## OBI1 ORC ubiquitin ligase 1 in Homo sapiens [Q5W0B1] (entries 1 to 160 of 321)

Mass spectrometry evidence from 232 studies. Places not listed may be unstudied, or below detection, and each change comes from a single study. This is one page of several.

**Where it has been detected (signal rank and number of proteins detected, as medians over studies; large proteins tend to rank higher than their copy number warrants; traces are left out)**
- OCI-Ly1 cells  rank 1400 of 7900 (1 study)
- RC-K8 cells  rank 1500 of 7800 (1 study)
- HaCaT cells (Homo sapiens with Human alphaherpesvirus 1)  rank 1400 of 5800 (1 study)
- embryoid bodies  rank 1800 of 7200 (1 study)
- BE(2)-C cells  rank 1900 of 7400 (1 study)
- germinal vesicle oocytes  rank 1800 of 6000 (1 study)
- 2-cell embryo  rank 1800 of 6100 (1 study)
- OVCAR-8 cells  rank 2000 of 6600 (1 study)
- KBM-7 cells  rank 2500 of 7500 (1 study)
- urothelial cells (Homo sapiens with BK polyomavirus)  rank 2500 of 7500 (1 study)
- SW1990 cells  rank 2500 of 7000 (1 study)
- urothelial cells  rank 2600 of 7500 (1 study)
- renal proximal tubular epithelial cells (Homo sapiens with BK polyomavirus)  rank 2700 of 7500 (1 study)
- U937 cells  rank 2400 of 6100 (4 studies, 1800 to 3100)
- U1 cells (Homo sapiens with Human immunodeficiency virus 1)  rank 2500 of 6400 (1 study)
- SUM159PT cells  rank 2800 of 7200 (1 study)
- K029A cells  rank 2700 of 6600 (1 study)
- renal proximal tubular epithelial cells  rank 2900 of 7500 (1 study)
- HEK293T cells  rank 2900 of 7000 (13 studies, middle half 2500 to 3700)
- THP-1 macrophages  rank 3000 of 7100 (1 study)
- 1BR3-hTERT cells  rank 3100 of 7400 (1 study)
- iPSC-derived neuronal cells  rank 3200 of 7600 (1 study)
- glioblastoma cells  rank 3100 of 7200 (1 study)
- SEM cells  rank 3300 of 8100 (1 study)
- testis  rank 2800 of 5700 (1 study)
- embryonic stem cells  rank 3400 of 8100 (4 studies, 2500 to 4300)
- T2 cells  rank 2600 of 4700 (1 study)
- 1321N1 cells  rank 4000 of 11000 (1 study)
- HAP1 cells  rank 3200 of 7200 (8 studies, middle half 2800 to 3900)
- T-ALL cells  rank 3300 of 7500 (1 study)
- TIG-3 cells  rank 3200 of 6700 (1 study)
- HaCaT cells  rank 3300 of 7100 (2 studies, 1400 to 5300)
- THP-1 macrophages (Homo sapiens with Vaccinia virus)  rank 3400 of 7200 (1 study)
- AML cells  rank 3000 of 5700 (1 study)
- HFFF-TERT fibroblasts (Homo sapiens with human cytomegalovirus)  rank 3500 of 7300 (1 study)
- JJN-3 cells  rank 3700 of 8400 (1 study)
- THP-1 cells  rank 3200 of 6200 (3 studies, 2900 to 4200)
- SH-SY5Y cells  rank 4000 of 9400 (3 studies, 2300 to 4400)
- SNU-C5 cells (Homo sapiens with Escherichia coli)  rank 3900 of 9100 (1 study)
- KG-1 cells  rank 3200 of 6000 (1 study)
- A375 cells  rank 3900 of 9000 (1 study)
- KYSE-270 cells  rank 3800 of 8300 (1 study)
- HL-60 cells  rank 3200 of 5600 (2 studies, 3000 to 3400)
- 293T cells (Homo sapiens with Severe acute respiratory syndrome coronavirus 2)  rank 3700 of 7600 (1 study)
- foreskin fibroblasts  rank 3600 of 7200 (1 study)
- lymphoma cell lines  rank 4100 of 9100 (1 study)
- 293T cells  rank 3700 of 7600 (1 study)
- MOLT-4 cells  rank 3200 of 5600 (2 studies, 2700 to 3700)
- SIG-M5 cells  rank 3300 of 5800 (1 study)
- LM2 cells  rank 3700 of 7400 (1 study)
- SNU-C5 cells  rank 3900 of 8000 (1 study)
- A549 cells (Homo sapiens with Simian adenovirus Y25 with Severe acute respiratory syndrome coronavirus 2)  rank 3500 of 6400 (1 study)
- blastocyst  rank 3400 of 5800 (1 study)
- SET-2 cells  rank 3400 of 5900 (1 study)
- cancer cell lines  rank 3800 of 7300 (1 study)
- Mono-Mac-6 cells  rank 3400 of 6000 (1 study)
- iPSC-derived cardiomyocytes  rank 4700 of 11000 (1 study)
- ovarian clear cell carcinoma cells  rank 3600 of 6100 (1 study)
- A2780 cells  rank 4000 of 7300 (1 study)
- HMC3 cells  rank 4200 of 8200 (1 study)
- HEL92.1.7 cells  rank 3600 of 5800 (1 study)
- A549 cells  rank 3900 of 6700 (6 studies, 1800 to 4800)
- RS4;11 cells  rank 3600 of 5800 (1 study)
- Huh7 cells  rank 4700 of 9800 (3 studies, 4600 to 5700)
- HFFF-TERT fibroblasts (Homo sapiens with Vaccinia virus)  rank 4000 of 6900 (2 studies, 3300 to 4700)
- SW620 cells  rank 4000 of 6800 (3 studies, 3600 to 4000)
- SK-MEL-28 cells  rank 5100 of 11000 (1 study)
- HCT116 cells  rank 4300 of 7800 (7 studies, 2700 to 5600)
- HT-1080 cells  rank 4500 of 8500 (2 studies, 4100 to 5000)
- HFFF-TERT fibroblasts  rank 4100 of 6900 (2 studies, 3400 to 4800)
- KG-1a cells  rank 3800 of 6000 (1 study)
- PL-21 cells  rank 3800 of 5700 (1 study)
- giant cell tumor of bone cells  rank 4200 of 7000 (1 study)
- EGI-1 cells  rank 3800 of 5800 (1 study)
- Jurkat cells  rank 4400 of 7600 (6 studies, 2200 to 5700)
- ML-2 cells  rank 3900 of 5800 (1 study)
- A431 cells  rank 4500 of 8000 (2 studies, 4300 to 4700)
- OCI-AML3 cells  rank 4000 of 6000 (1 study)
- iPSC-derived dopaminergic neurons  rank 4800 of 8800 (1 study)
- cholangiocytes  rank 4400 of 7500 (1 study)
- mesenchymal stem cells  rank 4300 of 7200 (2 studies, 3800 to 4900)
- MM6 cells  rank 4000 of 5900 (1 study)
- MEG-01 cells  rank 4400 of 7400 (1 study)
- induced pluripotent stem cells  rank 4600 of 7900 (7 studies, 3100 to 5500)
- SW480 cells  rank 4800 of 8500 (3 studies, 3800 to 5900)
- MDA-MB-468 cells  rank 5400 of 11000 (1 study)
- Huh7 cells (Homo sapiens with Severe acute respiratory syndrome coronavirus 2)  rank 4600 of 7600 (1 study)
- MEL202 R625G-DEG cells  rank 4700 of 7900 (1 study)
- SU.86.86 cells  rank 4700 of 7900 (1 study)
- iPSC-derived neural cells  rank 4900 of 8300 (1 study)
- osteosarcoma cells  rank 4500 of 7100 (1 study)
- MDA-MB-231 cells  rank 4300 of 6400 (5 studies, 1900 to 6500)
- HEK293 cells  rank 4700 of 7700 (9 studies, middle half 4000 to 4900)
- SK-MEL-147 cells  rank 4800 of 8000 (1 study)
- Flp-In 293 cells  rank 4700 of 7700 (1 study)
- iPSC-derived retinal pigment epithelium  rank 4700 of 7600 (1 study)
- 22Rv1 cells  rank 4700 of 7300 (1 study)
- COR-L24 cells  rank 5000 of 8500 (1 study)
- lentoid bodies  rank 5100 of 8700 (1 study)
- bone marrow mesenchymal stem cells  rank 4600 of 7100 (1 study)
- BT-549 cells  rank 4800 of 7500 (1 study)
- LPS141 cells  rank 4500 of 6600 (1 study)
- Ramos cells  rank 4600 of 6800 (1 study)
- cultured breast cell line  rank 4700 of 6900 (1 study)
- mesangial cells  rank 4700 of 6800 (1 study)
- iPSC-derived astrocytes (Homo sapiens with JC polyomavirus)  rank 4900 of 7600 (1 study)
- induced neurons  rank 5100 of 8000 (2 studies, 3700 to 6500)
- TT cells  rank 5200 of 8100 (1 study)
- HepG2 cells  rank 5100 of 7700 (3 studies, 2600 to 5600)
- Flp-In T-REx 293 cells  rank 5300 of 8300 (1 study)
- Mast97 cells  rank 5500 of 8700 (1 study)
- K562 cells  rank 5300 of 8200 (3 studies, 5100 to 5700)
- hESC-derived organoids  rank 5000 of 7200 (1 study)
- HFFF-TERT fibroblasts (Homo sapiens with Human betaherpesvirus 5)  rank 5300 of 7800 (1 study)
- D283 Med cells  rank 5800 of 9600 (1 study)
- HEK293 Flp-In cells  rank 5500 of 8400 (1 study)
- PANC-1 cells  rank 5400 of 8200 (2 studies, 5400 to 5500)
- trophectoderm-like cells  rank 5700 of 8600 (1 study)
- LS180 cells  rank 6500 of 11000 (1 study)
- PC-3 cells  rank 5900 of 9000 (1 study)
- MCF7 cells  rank 5800 of 8600 (1 study)
- T-REx-293 cells  rank 6000 of 8900 (1 study)
- IMR-90 cells  rank 5900 of 8500 (1 study)
- Merkel cell carcinoma xenograft tumor (Homo sapiens with Mus musculus)  rank 7400 of 11000 (1 study)

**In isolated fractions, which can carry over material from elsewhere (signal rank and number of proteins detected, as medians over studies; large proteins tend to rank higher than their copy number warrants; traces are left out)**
- HEK293T cells, microsomes  rank 920 of 6400 (1 study)

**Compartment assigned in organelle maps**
- nucleus  U2OS cells
- centrosome (UniProt gives chromosome)  HEK293 cells
- ribosome (UniProt gives chromosome)  Flp-In 293 cells
- stress granule (UniProt gives chromosome)  HEK293 cells

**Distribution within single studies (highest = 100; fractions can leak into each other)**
- haematopoietic and lymphoid cancer cell lines 100, bone cancer cell lines 89, urinary tract cancer cells 82, esophagus cancer cell lines 77, down to thyroid cancer cells 26
- HCC1937 cells 100, HCC1569 cells 69, HCC1954 cells 63, SK-BR-3 cells 60, down to MCF7 cells 35
- CAL-51 cells 100, SUM149PT cells 98, HCC1143 cells 73, BT-20 cells 70, down to HCC1419 cells 36
- HCC1937 cells 100, MDA-MB-468 cells 64, BT-549 cells 51, MDA-MB-231 cells 49, down to HCC2157 cells 33
- embryoid bodies 100, induced pluripotent stem cells 52, foreskin fibroblasts 46
- U-937 cells 100, KG-1 cells 52, SIG-M5 cells 47, SET-2 cells 46, down to SKM-1 cells 10
- HEK293T cells 100, Jurkat cells 69, CAL-33 cells 32, SK-N-AS cells 32
- HEK293T cells 100, RPE1 cells 34, HCT116 cells 34, U2OS cells 24
- SW1990 cells 100, PANC-1 cells 23, MIA PaCa-2 cells 11, AsPC-1 cells 10, down to HPAC cells 6
- fractions of HEK293T cells: microsomes 100, whole 68, REEP5-positive ER membrane vesicles 56
- fractions of HEK293T cells: microsomes 100, whole 65, SEC61b-positive ER membrane vesicles 58

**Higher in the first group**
- EBV infection (2 days) vs uninfected — primary B cells isolated from human peripheral blood and cultured — 1.9× (n=3)
- EBV infection (4 days) vs uninfected — primary B cells isolated from human peripheral blood and cultured — 2.2× (n=3)
- EBV infection (7 days) vs uninfected — primary B cells isolated from human peripheral blood and cultured — 1.8× (n=3)
- EBV infection (14 days) vs uninfected — primary B cells isolated from human peripheral blood and cultured — 1.6× (n=3)
- embryoid bodies vs iPSCs — embryoid bodies differentiated from human hi12 iPSCs vs human hi12 induced pluripotent stem cells — 1.9× (n=3)
- Httex1 72Q vs Httex1 16Q — urea-soluble insoluble fraction of human HEK293 cells transfected with huntingtin exon 1 constructs — 9.9× (n=3)
- MVA infection with cytosine arabinoside (18 h) vs mock-infected — human HFFF-TERT telomerase-immortalised foreskin fibroblasts — 1.4× (n=2)
- NCGC-6782 (1 µM, 24 h) vs DMSO — human HT-1080 cells — 1.9× (n=4)
- 6 h (S phase) vs 0 h after release from palbociclib arrest — human hTERT-RPE-1 cells synchronised with palbociclib — 1.5× (n=2)
- 10 h (G2) vs 0 h after release from palbociclib arrest — human hTERT-RPE-1 cells synchronised with palbociclib — 1.6× (n=2)
- 15 h (M/early G1) vs 0 h after release from palbociclib arrest — human hTERT-RPE-1 cells synchronised with palbociclib — 1.7× (n=2)
- iPSC 201B7 vs parental dermal fibroblasts — human induced pluripotent stem cells 201B7 vs human dermal fibroblasts HDF1388 in culture — 3.2× (n=3)
- pitavastatin plus GGPP vs pitavastatin alone, in BRAF-inhibitor resistant cells — human K029A melanoma cells — 1.7× (n=3)
- large cell neuroendocrine carcinoma vs adenocarcinoma — early-stage non-small cell lung cancer tumours — 1.5× (n=10)
- 10 µM TBBPA vs DMSO (8 days) — in vitro differentiated human SGBS adipocytes — 2.3× (n=4)
- 10 µM TBBPS vs DMSO (8 days) — in vitro differentiated human SGBS adipocytes — 1.6× (n=4)
- 10 µM TCBPA vs DMSO (8 days) — in vitro differentiated human SGBS adipocytes — 2× (n=4)

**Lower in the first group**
- 6 Gy irradiation (48 h) vs untreated, in PBRM1 knockout cells — human 1BR3-hTERT immortalized fibroblasts — 3× (n=2)
- vemurafenib (24 h) vs untreated — human A375 melanoma cells — 1.8× (n=3)
- riboflavin-deficient vs 1 µM riboflavin medium, 144 h — human A375 melanoma cells — 2.6× (n=5)